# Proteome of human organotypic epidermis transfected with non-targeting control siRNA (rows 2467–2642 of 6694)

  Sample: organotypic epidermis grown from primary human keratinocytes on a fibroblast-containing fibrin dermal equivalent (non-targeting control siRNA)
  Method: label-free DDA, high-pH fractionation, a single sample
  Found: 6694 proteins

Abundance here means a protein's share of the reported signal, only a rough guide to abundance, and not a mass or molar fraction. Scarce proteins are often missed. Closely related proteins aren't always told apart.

2467. GDH/6PGL endoplasmic bifunctional protein (H6PD) [O95479] [30 ppm]
2468. DENN domain-containing protein 10 (DENND10/DENND10P1) [Q8TCE6] [30 ppm]
2469. Adhesion G-protein coupled receptor G1 (ADGRG1) [Q9Y653] [30 ppm]
2470. Nuclear factor NF-kappa-B p100 subunit (NFKB2) [Q00653] [30 ppm]
2471. Signal recognition particle 9 kDa protein (SRP9) [P49458] [30 ppm]
2472. Protein DEK (DEK) [P35659] [30 ppm]
2473. Conserved oligomeric Golgi complex subunit 8 (COG8) [Q96MW5] [30 ppm]
2474. Receptor tyrosine-protein kinase erbB-2 (ERBB2) [P04626] [30 ppm]
2475. Transcription elongation factor SPT6 (SUPT6H) [Q7KZ85] [29 ppm]
2476. D-glutamate cyclase, mitochondrial (DGLUCY) [Q7Z3D6] [29 ppm]
2477. Sorting nexin-33 (SNX33) [Q8WV41] [29 ppm]
2478. Ral GTPase-activating protein subunit alpha-2 (RALGAPA2) [Q2PPJ7] [29 ppm]
2479. ATP-dependent clpX-like chaperone, mitochondrial (CLPX) [O76031] [29 ppm]
2480. Guanine nucleotide-binding protein G(i) subunit alpha-3 (GNAI3) [P08754] [29 ppm]
2481. Nucleoporin Nup43 (NUP43) [Q8NFH3] [29 ppm]
2482. Synaptotagmin-like protein 1 (SYTL1) [Q8IYJ3] [29 ppm]
2483. Pancreatic lipase-related protein 3 (PNLIPRP3) [Q17RR3] [29 ppm]
2484. USP6 N-terminal-like protein (USP6NL) [Q92738] [29 ppm]
2485. Propionyl-CoA carboxylase beta chain, mitochondrial (PCCB) [P05166] [29 ppm]
2486. Splicing factor 3A subunit 2 (SF3A2) [Q15428] [29 ppm]
2487. COMM domain-containing protein 4 (COMMD4) [Q9H0A8] [29 ppm]
2488. Anoctamin-6 (ANO6) [Q4KMQ2] [29 ppm]
2489. Potassium-transporting ATPase alpha chain 2 (ATP12A) [P54707] [29 ppm]
2490. Lysine-specific histone demethylase 1A (KDM1A) [O60341] [29 ppm]
2491. Cytokine receptor-like factor 3 (CRLF3) [Q8IUI8] [29 ppm]
2492. Calcium uptake protein 2, mitochondrial (MICU2) [Q8IYU8] [29 ppm]
2493. SRA stem-loop-interacting RNA-binding protein, mitochondrial (SLIRP) [Q9GZT3] [29 ppm]
2494. Conserved oligomeric Golgi complex subunit 1 (COG1) [Q4G0L8] [29 ppm]
2495. Uveal autoantigen with coiled-coil domains and ankyrin repeats (UACA) [Q9BZF9] [29 ppm]
2496. Muscleblind-like protein 1 (MBNL1) [Q9NR56] [29 ppm]
2497. DNA repair protein RAD50 (RAD50) [Q92878] [29 ppm]
2498. Transcription elongation factor SPT5 (SUPT5H) [O00267] [29 ppm]
2499. Ubiquitin-like protein ISG15 (ISG15) [P05161] [29 ppm]
2500. 5-oxoprolinase (OPLAH) [O14841] [29 ppm]
2501. Activating signal cointegrator 1 complex subunit 2 (ASCC2) [Q9H1I8] [29 ppm]
2502. Autophagy protein 5 (ATG5) [Q9H1Y0] [29 ppm]
2503. Tapasin (TAPBP) [O15533] [29 ppm]
2504. Oxaloacetate tautomerase FAHD2A, mitochondrial (FAHD2A) [Q96GK7] [29 ppm]
2505. ARF GTPase-activating protein GIT1 (GIT1) [Q9Y2X7] [29 ppm]
2506. Bleomycin hydrolase (BLMH) [Q13867] [29 ppm]
2507. Cleavage and polyadenylation specificity factor subunit 7 (CPSF7) [Q8N684] [29 ppm]
2508. Leucine-rich repeat protein SHOC-2 (SHOC2) [Q9UQ13] [29 ppm]
2509. [Pyruvate dehydrogenase [acetyl-transferring]]-phosphatase 1, mitochondrial (PDP1) [Q9P0J1] [29 ppm]
2510. CD166 antigen (ALCAM) [Q13740] [29 ppm]
2511. Transducin beta-like protein 3 (TBL3) [Q12788] [29 ppm]
2512. Medium-chain acyl-CoA ligase ACSF2, mitochondrial (ACSF2) [Q96CM8] [29 ppm]
2513. ATP-dependent (S)-NAD(P)H-hydrate dehydratase (NAXD) [Q8IW45] [29 ppm]
2514. DENN domain-containing protein 4C (DENND4C) [Q5VZ89] [29 ppm]
2515. High affinity cationic amino acid transporter 1 (SLC7A1) [P30825] [29 ppm]
2516. Synaptosomal-associated protein 23 (SNAP23) [O00161] [29 ppm]
2517. Enhancer of mRNA-decapping protein 3 (EDC3) [Q96F86] [29 ppm]
2518. Galactose-1-phosphate uridylyltransferase (GALT) [P07902] [28 ppm]
2519. Calcineurin B homologous protein 1 (CHP1) [Q99653] [28 ppm]
2520. Protein phosphatase 1 regulatory subunit 12A (PPP1R12A) [O14974] [28 ppm]
2521. Protein farnesyltransferase subunit beta (FNTB) [P49356] [28 ppm]
2522. Ran-binding protein 9 (RANBP9) [Q96S59] [28 ppm]
2523. Sodium/hydrogen exchanger 1 (SLC9A1) [P19634] [28 ppm]
2524. Mitochondrial import receptor subunit TOM34 (TOMM34) [Q15785] [28 ppm]
2525. Glycerol kinase (GK/GK3) [P32189] [28 ppm]
2526. Tumor necrosis factor alpha-induced protein 8-like protein 3 (TNFAIP8L3) [Q5GJ75] [28 ppm]
2527. 26S proteasome non-ATPase regulatory subunit 9 (PSMD9) [O00233] [28 ppm]
2528. Ankyrin repeat and SAM domain-containing protein 1A (ANKS1A) [Q92625] [28 ppm]
2529. Deoxynucleoside triphosphate triphosphohydrolase SAMHD1 (SAMHD1) [Q9Y3Z3] [28 ppm]
2530. Metastasis-associated protein MTA2 (MTA2) [O94776] [28 ppm]
2531. Cohesin subunit SA-2 (STAG2) [Q8N3U4] [28 ppm]
2532. Phosphoserine aminotransferase (PSAT1) [Q9Y617] [28 ppm]
2533. Endoplasmic reticulum lectin 1 (ERLEC1) [Q96DZ1] [28 ppm]
2534. CDKN2A-interacting protein (CDKN2AIP) [Q9NXV6] [28 ppm]
2535. Inositol hexakisphosphate and diphosphoinositol-pentakisphosphate kinase 2 (PPIP5K2) [O43314] [28 ppm]
2536. Cystatin-C (CST3) [P01034] [28 ppm]
2537. Ectopic P granules protein 5 homolog (EPG5) [Q9HCE0] [28 ppm]
2538. Protein-tyrosine kinase 2-beta (PTK2B) [Q14289] [28 ppm]
2539. Coiled-coil domain-containing protein 124 (CCDC124) [Q96CT7] [28 ppm]
2540. Complement C3 (C3) [P01024] [28 ppm]
2541. Ubiquitin carboxyl-terminal hydrolase 39 (USP39) [Q53GS9] [28 ppm]
2542. Microtubule-associated protein 2 (MAP2) [P11137] [28 ppm]
2543. Serine/threonine-protein phosphatase PP1-gamma catalytic subunit (PPP1CC) [P36873] [28 ppm]
2544. Cytochrome c oxidase assembly protein COX20, mitochondrial (COX20) [Q5RI15] [28 ppm]
2545. Ras-related protein R-Ras (RRAS) [P10301] [28 ppm]
2546. F-box-like/WD repeat-containing protein TBL1XR1 (TBL1XR1) [Q9BZK7] [28 ppm]
2547. Rho guanine nucleotide exchange factor 37 (ARHGEF37) [A1IGU5] [28 ppm]
2548. Na(+)/H(+) exchange regulatory cofactor NHE-RF1 (NHERF1) [O14745] [28 ppm]
2549. EH domain-containing protein 3 (EHD3) [Q9NZN3] [28 ppm]
2550. Ubiquitin carboxyl-terminal hydrolase 8 (USP8) [P40818] [28 ppm]
2551. Ubiquitin-conjugating enzyme E2 variant 3 (UEVLD) [Q8IX04] [28 ppm]
2552. Interleukin-36 receptor antagonist protein (IL36RN) [Q9UBH0] [28 ppm]
2553. Interferon regulatory factor 2-binding protein 2 (IRF2BP2) [Q7Z5L9] [28 ppm]
2554. Sorting nexin-2 (SNX2) [O60749] [28 ppm]
2555. Inner nuclear membrane protein Man1 (LEMD3) [Q9Y2U8] [28 ppm]
2556. Protein phosphatase 1A (PPM1A) [P35813] [28 ppm]
2557. Heme-binding protein 1 (HEBP1) [Q9NRV9] [28 ppm]
2558. Terminal uridylyltransferase 7 (TUT7) [Q5VYS8] [28 ppm]
2559. Protein OS-9 (OS9) [Q13438] [28 ppm]
2560. GrpE protein homolog 1, mitochondrial (GRPEL1) [Q9HAV7] [28 ppm]
2561. Lymphocyte antigen 6 complex locus protein G6c (LY6G6C) [O95867] [28 ppm]
2562. Dual E2 ubiquitin-conjugating enzyme/E3 ubiquitin-protein ligase BIRC6 (BIRC6) [Q9NR09] [27 ppm]
2563. CCR4-NOT transcription complex subunit 2 (Cnot2) [Q8C5L3] [27 ppm]
2564. Galectin-8 (LGALS8) [O00214] [27 ppm]
2565. U4/U6 small nuclear ribonucleoprotein Prp31 (PRPF31) [Q8WWY3] [27 ppm]
2566. Acyl-coenzyme A thioesterase 8 (ACOT8) [O14734] [27 ppm]
2567. Serine/threonine-protein kinase MARK2 (MARK2) [Q7KZI7] [27 ppm]
2568. Immunity-related GTPase family Q protein (IRGQ) [Q8WZA9] [27 ppm]
2569. Syntaxin-binding protein 1 (STXBP1) [P61764] [27 ppm]
2570. Deoxyhypusine hydroxylase (DOHH) [Q9BU89] [27 ppm]
2571. Antiviral innate immune response effector IFIT1 (IFIT1) [P09914] [27 ppm]
2572. Mitochondrial Rho GTPase 1 (RHOT1) [Q8IXI2] [27 ppm]
2573. Large ribosomal subunit protein uL13m (MRPL13) [Q9BYD1] [27 ppm]
2574. ATP-dependent RNA helicase SUPV3L1, mitochondrial (SUPV3L1) [Q8IYB8] [27 ppm]
2575. WD repeat-containing protein 75 (WDR75) [Q8IWA0] [27 ppm]
2576. Acyl-coenzyme A thioesterase 2, mitochondrial (ACOT2) [P49753] [27 ppm]
2577. Branched-chain-amino-acid aminotransferase, cytosolic (BCAT1) [P54687] [27 ppm]
2578. Plexin-A1 (PLXNA1) [Q9UIW2] [27 ppm]
2579. Mitogen-activated protein kinase kinase kinase kinase 4 (MAP4K4) [O95819] [27 ppm]
2580. Serine/threonine-protein phosphatase 5 (PPP5C) [P53041] [27 ppm]
2581. WD repeat-containing protein 44 (WDR44) [Q5JSH3] [27 ppm]
2582. Actin filament-associated protein 1-like 2 (AFAP1L2) [Q8N4X5] [27 ppm]
2583. Transcription factor A, mitochondrial (TFAM) [Q00059] [27 ppm]
2584. E3 ubiquitin-protein ligase RNF170 (RNF170) [Q96K19] [27 ppm]
2585. Secernin-3 (SCRN3) [Q0VDG4] [27 ppm]
2586. RNA-binding protein 8A (RBM8A) [Q9Y5S9] [27 ppm]
2587. 26S proteasome non-ATPase regulatory subunit 10 (PSMD10) [O75832] [27 ppm]
2588. Mitofusin-1 (MFN1) [Q8IWA4] [27 ppm]
2589. CTTNBP2 N-terminal-like protein (CTTNBP2NL) [Q9P2B4] [27 ppm]
2590. Band 4.1-like protein 1 (EPB41L1) [Q9H4G0] [27 ppm]
2591. Serine/threonine-protein phosphatase 4 regulatory subunit 3A (PPP4R3A) [Q6IN85] [27 ppm]
2592. WW domain-binding protein 2 (WBP2) [Q969T9] [27 ppm]
2593. Aminoacylase-1 (ACY1) [Q03154] [27 ppm]
2594. Large ribosomal subunit protein bL28m (MRPL28) [Q13084] [27 ppm]
2595. Caldesmon (CALD1) [Q05682] [27 ppm]
2596. Ubiquilin-2 (UBQLN2) [Q9UHD9] [27 ppm]
2597. Phosphatidylinositol 4-kinase beta (PI4KB) [Q9UBF8] [27 ppm]
2598. Protein pelota homolog (PELO) [Q9BRX2] [27 ppm]
2599. 3-oxoacyl-[acyl-carrier-protein] reductase (CBR4) [Q8N4T8] [27 ppm]
2600. Mitofusin-2 (MFN2) [O95140] [27 ppm]
2601. Myeloid differentiation primary response protein MyD88 (MYD88) [Q99836] [27 ppm]
2602. RNA-binding protein 47 (RBM47) [A0AV96] [27 ppm]
2603. E3 ubiquitin-protein ligase ARIH1 (Arih1) [Q9Z1K5] [27 ppm]
2604. Ataxin-10 (ATXN10) [Q9UBB4] [27 ppm]
2605. LanC-like protein 2 (LANCL2) [Q9NS86] [27 ppm]
2606. Carbonic anhydrase 12 (CA12) [O43570] [27 ppm]
2607. Cytosolic phospholipase A2 zeta (PLA2G4F) [Q68DD2] [26 ppm]
2608. Cleavage and polyadenylation specificity factor subunit 2 (CPSF2) [Q9P2I0] [26 ppm]
2609. Tyrosine-protein kinase FRK (FRK) [P42685] [26 ppm]
2610. CTP synthase 2 (CTPS2) [Q9NRF8] [26 ppm]
2611. Sterile alpha motif domain-containing protein 9-like (SAMD9L) [Q8IVG5] [26 ppm]
2612. Phagosome assembly factor 1 (PHAF1) [Q9BSU1] [26 ppm]
2613. Protein phosphatase 1G (PPM1G) [O15355] [26 ppm]
2614. Inactive rhomboid protein 2 (RHBDF2) [Q6PJF5] [26 ppm]
2615. Ribonuclease P protein subunit p40 (RPP40) [O75818] [26 ppm]
2616. MICOS complex subunit MIC27 (APOOL) [Q6UXV4] [26 ppm]
2617. Cytochrome c oxidase subunit 6C (COX6C) [P09669] [26 ppm]
2618. CLIP-associating protein 2 (CLASP2) [O75122] [26 ppm]
2619. NADH dehydrogenase [ubiquinone] 1 beta subcomplex subunit 8, mitochondrial (NDUFB8) [O95169] [26 ppm]
2620. L-aminoadipate-semialdehyde dehydrogenase-phosphopantetheinyl transferase (AASDHPPT) [Q9NRN7] [26 ppm]
2621. Optineurin (OPTN) [Q96CV9] [26 ppm]
2622. [F-actin]-monooxygenase MICAL1 (MICAL1) [Q8TDZ2] [26 ppm]
2623. Cytotoxic granule associated RNA binding protein TIA1 (TIA1) [P31483] [26 ppm]
2624. WD repeat-containing protein 3 (WDR3) [Q9UNX4] [26 ppm]
2625. Vacuolar protein sorting-associated protein 18 homolog (VPS18) [Q9P253] [26 ppm]
2626. Nucleolar protein 6 (NOL6) [Q9H6R4] [26 ppm]
2627. Tumor protein p63-regulated gene 1-like protein (TPRG1L) [Q5T0D9] [26 ppm]
2628. Vacuolar protein sorting-associated protein 4A (VPS4A) [Q9UN37] [26 ppm]
2629. Lipid scramblase CLPTM1L (CLPTM1L) [Q96KA5] [26 ppm]
2630. DNA dC->dU-editing enzyme APOBEC-3C (APOBEC3C) [Q9NRW3] [26 ppm]
2631. Calcium/calmodulin-dependent protein kinase type 1D (CAMK1D) [Q8IU85] [26 ppm]
2632. Protein spinster homolog 1 (SPNS1) [Q9H2V7] [26 ppm]
2633. Steryl-sulfatase (STS) [P08842] [26 ppm]
2634. Putative phospholipase B-like 2 (PLBD2) [Q8NHP8] [26 ppm]
2635. MICOS complex subunit MIC13 (MICOS13) [Q5XKP0] [26 ppm]
2636. GPI-anchor transamidase component PIGU (PIGU) [Q8CHJ0] [26 ppm]
2637. AP-1 complex subunit sigma-1A (AP1S1) [P61966] [26 ppm]
2638. Ribulose-phosphate 3-epimerase (RPE) [Q96AT9] [26 ppm]
2639. Glutathione S-transferase theta-1 (GSTT1) [P30711] [26 ppm]
2640. Kinase D-interacting substrate of 220 kDa (KIDINS220) [Q9ULH0] [26 ppm]
2641. CCA tRNA nucleotidyltransferase 1, mitochondrial (TRNT1) [Q96Q11] [26 ppm]
2642. Low-density lipoprotein receptor (LDLR) [P01130] [26 ppm]